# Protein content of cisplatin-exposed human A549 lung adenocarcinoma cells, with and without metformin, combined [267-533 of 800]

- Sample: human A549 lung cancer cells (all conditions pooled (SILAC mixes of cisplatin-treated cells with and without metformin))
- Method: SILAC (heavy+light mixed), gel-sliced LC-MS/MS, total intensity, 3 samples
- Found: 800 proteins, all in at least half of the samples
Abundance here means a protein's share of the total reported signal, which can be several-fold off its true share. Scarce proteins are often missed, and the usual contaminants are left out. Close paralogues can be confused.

267. Microtubule-associated protein RP/EB family member 1 (MAPRE1) [Q15691] | 200 ppm
268. Cathepsin B (CTSB) [P07858] | 200 ppm
269. CD166 antigen (ALCAM) [Q13740] | 200 ppm
270. Reticulocalbin-1 (RCN1) [Q15293] | 200 ppm
271. 15-hydroxyprostaglandin dehydrogenase [NAD(+)] (HPGD) [P15428] | 200 ppm
272. Threonine--tRNA ligase 1, cytoplasmic (TARS1) [P26639] | 200 ppm
273. ADP/ATP translocase 2 (SLC25A5/SLC25A4/SLC25A6/…) [P05141] | 200 ppm
274. Quinone oxidoreductase (CRYZ) [Q08257] | 200 ppm
275. Large ribosomal subunit protein uL4 (RPL4) [P36578] | 190 ppm
276. Cysteine and glycine-rich protein 1 (CSRP1) [P21291] | 190 ppm
277. Glutaminase kidney isoform, mitochondrial (GLS) [O94925] | 190 ppm
278. T-complex protein 1 subunit delta (CCT4) [P50991] | 190 ppm
279. Dynamin-2 (DNM2) [P50570] | 190 ppm
280. DNA damage-binding protein 1 (DDB1) [Q16531] | 190 ppm
281. Poly(rC)-binding protein 1 (PCBP1) [Q15365] | 190 ppm
282. Heat shock-related 70 kDa protein 2 (HSPA2) [P54652] | 190 ppm
283. Early endosome antigen 1 (EEA1) [Q15075] | 190 ppm
284. Ferritin heavy chain (FTH1) [P02794] | 180 ppm
285. Prenylcysteine oxidase 1 (PCYOX1) [Q9UHG3] | 180 ppm
286. Small ribosomal subunit protein uS2 (RPSA) [P08865] | 180 ppm
287. Ras-related protein Rab-7a (RAB7A) [P51149] | 180 ppm
288. Cell division control protein 42 homolog (CDC42/RHOQ) [P60953] | 180 ppm
289. Septin-9 (SEPTIN9) [Q9UHD8] | 180 ppm
290. Large ribosomal subunit protein uL18 (RPL5) [P46777] | 170 ppm
291. Y-box-binding protein 1 (YBX1) [P67809] | 170 ppm
292. Proteasome subunit beta type-6 (PSMB6) [P28072] | 170 ppm
293. Hydroxysteroid dehydrogenase-like protein 2 (HSDL2) [Q6YN16] | 170 ppm
294. Thioredoxin domain-containing protein 5 (TXNDC5) [Q8NBS9] | 170 ppm
295. Myosin-10 (MYH10) [P35580] | 170 ppm
296. Proteasome subunit beta type-3 (PSMB3) [P49720] | 170 ppm
297. Dolichyl-diphosphooligosaccharide--protein glycosyltransferase subunit 1 (RPN1) [P04843] | 170 ppm
298. DNA repair nuclease/redox regulator APEX1 (APEX1) [P27695] | 170 ppm
299. Eukaryotic translation initiation factor 3 subunit A (EIF3A) [Q14152] | 170 ppm
300. Caveolae-associated protein 1 (CAVIN1) [Q6NZI2] | 170 ppm
301. Aconitate hydratase, mitochondrial (ACO2) [Q99798] | 170 ppm
302. Glutathione reductase, mitochondrial (GSR) [P00390] | 170 ppm
303. Caldesmon (CALD1) [Q05682] | 170 ppm
304. Acyl-protein thioesterase 1 (LYPLA1) [O75608] | 170 ppm
305. S-formylglutathione hydrolase (ESD) [P10768] | 160 ppm
306. Annexin A11 (ANXA11) [P50995] | 160 ppm
307. Carbonyl reductase [NADPH] 1 (CBR1) [P16152] | 160 ppm
308. Cleavage and polyadenylation specificity factor subunit 5 (NUDT21) [O43809] | 160 ppm
309. Protein Niban 2 (NIBAN2) [Q96TA1] | 160 ppm
310. Nesprin-1 (SYNE1) [Q8NF91] | 160 ppm
311. Glyoxylate reductase/hydroxypyruvate reductase (GRHPR) [Q9UBQ7] | 160 ppm
312. Vimentin (VIM) [P08670] | 160 ppm
313. Unconventional myosin-Ic (MYO1C) [O00159] | 160 ppm
314. Apoptosis-inducing factor 1, mitochondrial (AIFM1) [O95831] | 150 ppm
315. Protein TFG (TFG) [Q92734] | 150 ppm
316. Leucine-rich repeat-containing protein 59 (LRRC59) [Q96AG4] | 150 ppm, seen in 2 of 3
317. Multidrug resistance-associated protein 1 (ABCC1) [P33527] | 150 ppm
318. Interleukin enhancer-binding factor 3 (ILF3) [Q12906] | 150 ppm
319. Superoxide dismutase [Cu-Zn] (SOD1) [P00441] | 150 ppm
320. Splicing factor, proline- and glutamine-rich (SFPQ) [P23246] | 150 ppm
321. Elongation factor 1-gamma (EEF1G) [P26641] | 150 ppm, seen in 2 of 3
322. Serine/arginine-rich splicing factor 2 (SRSF2) [Q01130] | 150 ppm
323. Far upstream element-binding protein 1 (FUBP1) [Q96AE4] | 150 ppm
324. Transportin-1 (TNPO1) [Q92973] | 140 ppm
325. Rho GDP-dissociation inhibitor 1 (ARHGDIA) [P52565] | 140 ppm
326. Nascent polypeptide-associated complex subunit alpha, muscle-specific form (NACA) [E9PAV3] | 140 ppm
327. Nucleosome assembly protein 1-like 1 (NAP1L1) [P55209] | 140 ppm
328. Proteasome subunit alpha type-3 (PSMA3) [P25788] | 140 ppm, seen in 2 of 3
329. SUMO-activating enzyme subunit 2 (UBA2) [Q9UBT2] | 140 ppm
330. Small ribosomal subunit protein uS19 (RPS15) [P62841] | 140 ppm
331. Large ribosomal subunit protein eL24 (RPL24) [P83731] | 140 ppm
332. Eukaryotic translation initiation factor 2 subunit 3 (EIF2S3/EIF2S3B) [P41091] | 130 ppm, seen in 2 of 3
333. ATP-dependent RNA helicase DDX1 (DDX1) [Q92499] | 130 ppm, seen in 2 of 3
334. WD repeat-containing protein 1 (WDR1) [O75083] | 130 ppm
335. RuvB-like 2 (RUVBL2) [Q9Y230] | 130 ppm
336. Desmoplakin (DSP) [P15924] | 130 ppm
337. Large ribosomal subunit protein uL22 (RPL17) [P18621] | 130 ppm
338. T-complex protein 1 subunit gamma (CCT3) [P49368] | 130 ppm
339. Large ribosomal subunit protein uL23 (RPL23A) [P62750] | 120 ppm
340. RuvB-like 1 (RUVBL1) [Q9Y265] | 120 ppm
341. Serpin H1 (SERPINH1) [P50454] | 120 ppm
342. Glycogen phosphorylase, liver form (PYGL) [P06737] | 120 ppm
343. Small COPII coat GTPase SAR1A (SAR1A) [Q9NR31] | 120 ppm
344. 26S proteasome regulatory subunit 7 (PSMC2) [P35998] | 120 ppm
345. Tubulin beta-3 chain (TUBB3) [Q13509] | 120 ppm
346. Proteasome subunit alpha type-6 (PSMA6) [P60900] | 120 ppm
347. ATP synthase F(1) complex subunit beta, mitochondrial (ATP5F1B) [P06576] | 120 ppm
348. Aminopeptidase B (RNPEP) [Q9H4A4] | 120 ppm
349. Protein disulfide-isomerase A6 (PDIA6) [Q15084] | 120 ppm
350. Membrane-bound acylglycerophosphatidylinositol O-acyltransferase MBOAT7 (MBOAT7) [Q96N66] | 110 ppm
351. Bifunctional phosphoribosylaminoimidazole carboxylase/phosphoribosylaminoimidazole succinocarboxamide synthetase (PAICS) [P22234] | 110 ppm
352. Receptor expression-enhancing protein 5 (REEP5) [Q00765] | 110 ppm
353. Large ribosomal subunit protein eL15 (RPL15) [P61313] | 110 ppm
354. Cysteine--tRNA ligase, cytoplasmic (CARS1) [P49589] | 110 ppm
355. Cytoplasmic dynein 1 intermediate chain 2 (DYNC1I2) [Q13409] | 110 ppm
356. Small ribosomal subunit protein eS17 (RPS17) [P08708] | 110 ppm
357. Poly(rC)-binding protein 2 (PCBP2) [Q15366] | 110 ppm, seen in 2 of 3
358. Gelsolin (GSN) [P06396] | 110 ppm
359. Large ribosomal subunit protein uL2 (RPL8) [P62917] | 110 ppm
360. Calmodulin-1 (CALM1/CALM2/CALM3) [P0DP23] | 110 ppm
361. Myosin-14 (MYH14) [Q7Z406] | 110 ppm
362. Exportin-1 (XPO1) [O14980] | 110 ppm, seen in 2 of 3
363. CTP synthase 1 (CTPS1) [P17812] | 110 ppm
364. Ferritin light chain (FTL) [P02792] | 110 ppm
365. Profilin-1 (PFN1) [P07737] | 110 ppm
366. Probable ATP-dependent RNA helicase DDX17 (DDX17) [Q92841] | 110 ppm
367. Transforming protein RhoA (RHOA) [P61586] | 110 ppm
368. Kinesin-1 heavy chain (KIF5B) [P33176] | 100 ppm
369. 1,4-alpha-glucan-branching enzyme (GBE1) [Q04446] | 100 ppm
370. Phosphoserine aminotransferase (PSAT1) [Q9Y617] | 100 ppm
371. Vesicle-trafficking protein SEC22b (SEC22B) [O75396] | 100 ppm
372. Inorganic pyrophosphatase 2, mitochondrial (PPA2) [Q9H2U2] | 100 ppm
373. PEST proteolytic signal-containing nuclear protein (PCNP) [Q8WW12] | 100 ppm
374. Parathymosin (PTMS) [P20962] | 100 ppm
375. Clathrin light chain A (CLTA) [P09496] | 100 ppm
376. Histone H2B type 2-F (H2BC18/H2BC1/H2BC12/…) [Q5QNW6] | 100 ppm
377. EH domain-containing protein 2 (EHD2) [Q9NZN4] | 100 ppm
378. Heterogeneous nuclear ribonucleoprotein M (HNRNPM) [P52272] | 100 ppm
379. Peptidyl-prolyl cis-trans isomerase FKBP4 (FKBP4) [Q02790] | 100 ppm
380. ADP-ribosylation factor-like protein 3 (ARL3) [P36405] | 98 ppm
381. Glucosidase 2 subunit beta (PRKCSH) [P14314] | 98 ppm, seen in 2 of 3
382. Presequence protease, mitochondrial (PITRM1) [Q5JRX3] | 98 ppm
383. Enoyl-CoA hydratase, mitochondrial (ECHS1) [P30084] | 97 ppm, seen in 2 of 3
384. Annexin A3 (ANXA3) [P12429] | 97 ppm, seen in 2 of 3
385. ADP-sugar pyrophosphatase (NUDT5) [Q9UKK9] | 96 ppm
386. Methionine--tRNA ligase, cytoplasmic (MARS1) [P56192] | 96 ppm
387. Ras-related protein Rab-2A (RAB2A/RAB2B) [P61019] | 96 ppm
388. Adenine phosphoribosyltransferase (APRT) [P07741] | 96 ppm
389. Coatomer subunit beta' (COPB2) [P35606] | 95 ppm
390. Endoplasmic reticulum resident protein 29 (ERP29) [P30040] | 94 ppm
391. RecQ-like DNA helicase BLM (BLM) [P54132] | 94 ppm, seen in 2 of 3
392. Guanine nucleotide-binding protein G(i) subunit alpha-1 (GNAI1/GNAS/GNAL/…) [P63096] | 93 ppm
393. Epidermal growth factor receptor kinase substrate 8-like protein 2 (EPS8L2) [Q9H6S3] | 93 ppm, seen in 2 of 3
394. Extended synaptotagmin-1 (ESYT1) [Q9BSJ8] | 93 ppm
395. Ubiquitin carboxyl-terminal hydrolase 5 (USP5) [P45974] | 93 ppm
396. Splicing factor 3A subunit 1 (SF3A1) [Q15459] | 93 ppm
397. Cytoskeleton-associated protein 4 (CKAP4) [Q07065] | 92 ppm
398. Ras-related C3 botulinum toxin substrate 1 (RAC1/RAC3/RAC2) [P63000] | 91 ppm
399. ATP-dependent RNA helicase A (DHX9) [Q08211] | 90 ppm
400. Large ribosomal subunit protein uL16 (RPL10/RPL10L) [P27635] | 89 ppm
401. Large ribosomal subunit protein eL32 (RPL32) [P62910] | 89 ppm
402. NSFL1 cofactor p47 (NSFL1C) [Q9UNZ2] | 87 ppm, seen in 2 of 3
403. Arf-GAP domain and FG repeat-containing protein 1 (AGFG1) [P52594] | 87 ppm
404. Ras-related protein Rab-10 (RAB10) [P61026] | 87 ppm
405. NEDD8-conjugating enzyme Ubc12 (UBE2M) [P61081] | 86 ppm
406. Sodium/potassium-transporting ATPase subunit alpha-1 (ATP1A1) [P05023] | 85 ppm
407. Protein transport protein Sec23A (SEC23A) [Q15436] | 85 ppm
408. Heterogeneous nuclear ribonucleoprotein U (HNRNPU) [Q00839] | 85 ppm
409. Biliverdin reductase A (BLVRA) [P53004] | 85 ppm
410. Far upstream element-binding protein 2 (KHSRP) [Q92945] | 84 ppm
411. 26S proteasome non-ATPase regulatory subunit 12 (PSMD12) [O00232] | 83 ppm
412. Heat shock protein 75 kDa, mitochondrial (TRAP1) [Q12931] | 82 ppm
413. Actin-related protein 2 (ACTR2) [P61160] | 82 ppm
414. Myristoylated alanine-rich C-kinase substrate (MARCKS) [P29966] | 82 ppm
415. Very-long-chain 3-oxoacyl-CoA reductase (HSD17B12) [Q53GQ0] | 81 ppm, seen in 2 of 3
416. Sorbitol dehydrogenase (SORD) [Q00796] | 81 ppm
417. Leukocyte elastase inhibitor (SERPINB1) [P30740] | 81 ppm, seen in 2 of 3
418. Small ribosomal subunit protein eS25 (RPS25) [P62851] | 80 ppm
419. Cancer-related nucleoside-triphosphatase (NTPCR) [Q9BSD7] | 80 ppm
420. Plasminogen activator inhibitor 1 (SERPINE1) [P05121] | 79 ppm, seen in 2 of 3
421. Serine/threonine-protein phosphatase PP1-beta catalytic subunit (PPP1CB) [P62140] | 79 ppm
422. Peptidyl-prolyl cis-trans isomerase A (PPIA) [P62937] | 78 ppm, seen in 2 of 3
423. Glyoxalase domain-containing protein 4 (GLOD4) [Q9HC38] | 78 ppm, seen in 2 of 3
424. Leucine-rich repeat flightless-interacting protein 1 (LRRFIP1) [Q32MZ4] | 78 ppm
425. Large ribosomal subunit protein uL11 (RPL12) [P30050] | 78 ppm
426. Long-chain fatty acid transport protein 2 (SLC27A2) [O14975] | 77 ppm
427. Dihydrolipoyl dehydrogenase, mitochondrial (DLD) [P09622] | 77 ppm
428. Calcium/calmodulin-dependent protein kinase type II subunit delta (CAMK2D) [Q13557] | 76 ppm
429. High mobility group protein HMG-I/HMG-Y (HMGA1) [P17096] | 76 ppm
430. 26S proteasome non-ATPase regulatory subunit 10 (PSMD10) [O75832] | 74 ppm
431. TATA-binding protein-associated factor 2N (TAF15/FUS) [Q92804] | 74 ppm
432. ADP-ribosylation factor 3 (ARF3/ARF1) [P61204] | 74 ppm
433. Nucleosome assembly protein 1-like 4 (NAP1L4) [Q99733] | 73 ppm
434. Transferrin receptor protein 1 (TFRC) [P02786] | 73 ppm, seen in 2 of 3
435. Glucose 1,6-bisphosphate synthase (PGM2L1) [Q6PCE3] | 72 ppm
436. Activated RNA polymerase II transcriptional coactivator p15 (SUB1) [P53999] | 72 ppm
437. 26S proteasome non-ATPase regulatory subunit 8 (PSMD8) [P48556] | 72 ppm, seen in 2 of 3
438. Proteasome subunit beta type-7 (PSMB7) [Q99436] | 71 ppm
439. Glutathione peroxidase 1 (GPX1) [P07203] | 71 ppm
440. Membrane-associated progesterone receptor component 2 (PGRMC2) [O15173] | 71 ppm
441. Poliovirus receptor (PVR) [P15151] | 71 ppm
442. Large ribosomal subunit protein eL18 (RPL18) [Q07020] | 70 ppm
443. Sepiapterin reductase (SPR) [P35270] | 70 ppm, seen in 2 of 3
444. Sorting nexin-1 (SNX1) [Q13596] | 70 ppm, seen in 2 of 3
445. NPC intracellular cholesterol transporter 2 (NPC2) [P61916] | 70 ppm
446. Glia maturation factor beta (GMFB/GMFG) [P60983] | 69 ppm
447. Inosine-5'-monophosphate dehydrogenase 2 (IMPDH2) [P12268] | 69 ppm
448. NADPH--cytochrome P450 reductase (POR) [P16435] | 69 ppm, seen in 2 of 3
449. Sulfide:quinone oxidoreductase, mitochondrial (SQOR) [Q9Y6N5] | 69 ppm
450. RNA-splicing ligase RtcB homolog (RTCB) [Q9Y3I0] | 69 ppm
451. F-actin-capping protein subunit alpha-1 (CAPZA1/CAPZA2) [P52907] | 68 ppm
452. Proteasome subunit beta type-2 (PSMB2) [P49721] | 68 ppm
453. Ras-related protein Rap-1b (RAP1B/RAP1BL/RAP1A) [P61224] | 67 ppm
454. N-alpha-acetyltransferase 15, NatA auxiliary subunit (NAA15) [Q9BXJ9] | 67 ppm, seen in 2 of 3
455. Glutamine--tRNA ligase (QARS1) [P47897] | 66 ppm
456. Endoplasmic reticulum-Golgi intermediate compartment protein 1 (ERGIC1) [Q969X5] | 66 ppm
457. Cell cycle and apoptosis regulator protein 2 (CCAR2) [Q8N163] | 66 ppm
458. Large ribosomal subunit protein uL24 (RPL26/RPL26L1) [P61254] | 66 ppm
459. Rho GTPase-activating protein 1 (ARHGAP1) [Q07960] | 65 ppm
460. Fatty acid CoA ligase Acsl3 (ACSL3) [O95573] | 65 ppm
461. Myb-binding protein 1A (MYBBP1A) [Q9BQG0] | 65 ppm
462. 26S proteasome non-ATPase regulatory subunit 14 (PSMD14) [O00487] | 65 ppm
463. Prohibitin-2 (PHB2) [Q99623] | 64 ppm
464. Cullin-4B (CUL4B) [Q13620] | 64 ppm
465. Ran-specific GTPase-activating protein (RANBP1) [P43487] | 63 ppm, seen in 2 of 3
466. Glucosamine-6-phosphate deaminase 1 (GNPDA1) [P46926] | 63 ppm, seen in 2 of 3
467. Glycylpeptide N-tetradecanoyltransferase 1 (NMT1) [P30419] | 63 ppm
468. Adenylate kinase isoenzyme 1 (AK1) [P00568] | 62 ppm
469. Eukaryotic translation initiation factor 3 subunit L (EIF3L) [Q9Y262] | 62 ppm
470. GMP synthase [glutamine-hydrolyzing] (GMPS) [P49915] | 61 ppm
471. Charged multivesicular body protein 4b (CHMP4B) [Q9H444] | 61 ppm
472. Dual specificity mitogen-activated protein kinase kinase 1 (MAP2K1) [Q02750] | 60 ppm, seen in 2 of 3
473. Lactoylglutathione lyase (GLO1) [Q04760] | 60 ppm
474. Complement component 1 Q subcomponent-binding protein, mitochondrial (C1QBP) [Q07021] | 60 ppm
475. Glutamine amidotransferase-like class 1 domain-containing protein 3, mitochondrial (GATD3) [P0DPI2] | 60 ppm
476. Glycine--tRNA ligase (GARS1) [P41250] | 59 ppm, seen in 2 of 3
477. Ubiquitin-conjugating enzyme E2 variant 2 (UBE2V2) [Q15819] | 59 ppm
478. Fructose-2,6-bisphosphatase TIGAR (TIGAR) [Q9NQ88] | 59 ppm
479. Ras-related protein Rab-6A (RAB6A) [P20340] | 59 ppm
480. Complexin-2 (CPLX2) [Q6PUV4] | 58 ppm
481. Ubiquitin thioesterase OTUB1 (OTUB1) [Q96FW1] | 58 ppm
482. 3-hydroxyisobutyrate dehydrogenase, mitochondrial (HIBADH) [P31937] | 58 ppm, seen in 2 of 3
483. Sphingosine-1-phosphate lyase 1 (SGPL1) [O95470] | 58 ppm, seen in 2 of 3
484. Eukaryotic translation initiation factor 4 gamma 1 (EIF4G1) [Q04637] | 57 ppm
485. Annexin A7 (ANXA7) [P20073] | 56 ppm
486. Vesicle-fusing ATPase (NSF) [P46459] | 56 ppm
487. Neuronal cell adhesion molecule (NRCAM) [Q92823] | 56 ppm
488. Large ribosomal subunit protein eL21 (RPL21) [P46778] | 56 ppm
489. Non-POU domain-containing octamer-binding protein (NONO) [Q15233] | 56 ppm
490. Heme-binding protein 1 (HEBP1) [Q9NRV9] | 55 ppm
491. 26S proteasome regulatory subunit 4 (PSMC1) [P62191] | 54 ppm
492. Insulin-degrading enzyme (IDE) [P14735] | 54 ppm
493. Putative protein-lysine deacylase ABHD14B (ABHD14B) [Q96IU4] | 54 ppm
494. Transcription intermediary factor 1-beta (TRIM28) [Q13263] | 54 ppm, seen in 2 of 3
495. Eukaryotic translation initiation factor 3 subunit E (EIF3E) [P60228] | 53 ppm
496. Neurolysin, mitochondrial (NLN) [Q9BYT8] | 53 ppm
497. Growth factor receptor-bound protein 2 (GRB2) [P62993] | 53 ppm
498. Vacuolar protein sorting-associated protein 29 (VPS29) [Q9UBQ0] | 53 ppm
499. NADP-dependent malic enzyme (ME1) [P48163] | 53 ppm
500. Zyxin (ZYX) [Q15942] | 53 ppm
501. 6-phosphogluconolactonase (PGLS) [O95336] | 52 ppm, seen in 2 of 3
502. Adenylyl cyclase-associated protein 1 (CAP1) [Q01518] | 52 ppm
503. Inorganic pyrophosphatase (PPA1) [Q15181] | 52 ppm
504. SPRY domain-containing protein 4 (SPRYD4) [Q8WW59] | 52 ppm
505. IST1 homolog (IST1) [P53990] | 52 ppm
506. Coatomer subunit delta (ARCN1) [P48444] | 51 ppm
507. Protein transport protein Sec24C (SEC24C) [P53992] | 50 ppm
508. Glutamine--fructose-6-phosphate aminotransferase [isomerizing] 1 (GFPT1) [Q06210] | 50 ppm
509. Trifunctional purine biosynthetic protein adenosine-3 (GART) [P22102] | 50 ppm
510. Delta-1-pyrroline-5-carboxylate synthase (ALDH18A1) [P54886] | 50 ppm, seen in 2 of 3
511. Galactose mutarotase (GALM) [Q96C23] | 50 ppm
512. Prostaglandin E synthase 3 (PTGES3) [Q15185] | 49 ppm
513. Tumor protein D52 (TPD52) [P55327] | 48 ppm
514. Splicing factor 1 (SF1) [Q15637] | 48 ppm, seen in 2 of 3
515. Splicing factor 3B subunit 1 (SF3B1) [O75533] | 48 ppm
516. Tryptophan--tRNA ligase, cytoplasmic (WARS1) [P23381] | 48 ppm, seen in 2 of 3
517. Constitutive coactivator of PPAR-gamma-like protein 1 (FAM120A) [Q9NZB2] | 47 ppm
518. Isocitrate dehydrogenase [NAD] subunit alpha, mitochondrial (IDH3A) [P50213] | 47 ppm
519. Proteasome subunit alpha type-4 (PSMA4) [P25789] | 47 ppm
520. Chromobox protein homolog 3 (CBX3) [Q13185] | 47 ppm
521. Glutathione S-transferase kappa 1 (GSTK1) [Q9Y2Q3] | 46 ppm, seen in 2 of 3
522. Non-selective voltage-gated ion channel VDAC2 (VDAC2) [P45880] | 46 ppm, seen in 2 of 3
523. Proteasome subunit beta type-5 (PSMB5) [P28074] | 46 ppm, seen in 2 of 3
524. 2,4-dienoyl-CoA reductase [(3E)-enoyl-CoA-producing], mitochondrial (DECR1) [Q16698] | 46 ppm
525. Actin-related protein 2/3 complex subunit 3 (ARPC3) [O15145] | 46 ppm
526. Elongin-B (ELOB) [Q15370] | 45 ppm, seen in 2 of 3
527. Apoptosis regulator BAX (BAX) [Q07812] | 45 ppm
528. Vasodilator-stimulated phosphoprotein (VASP) [P50552] | 45 ppm
529. Flavin reductase (NADPH) (BLVRB) [P30043] | 45 ppm, seen in 2 of 3
530. Ubiquitin carboxyl-terminal hydrolase 9X (USP9X) [Q93008] | 45 ppm
531. Interleukin-18 (IL18) [Q14116] | 44 ppm
532. Phenylalanine--tRNA ligase beta subunit (FARSB) [Q9NSD9] | 44 ppm
533. 28 kDa heat- and acid-stable phosphoprotein (PDAP1) [Q13442] | 44 ppm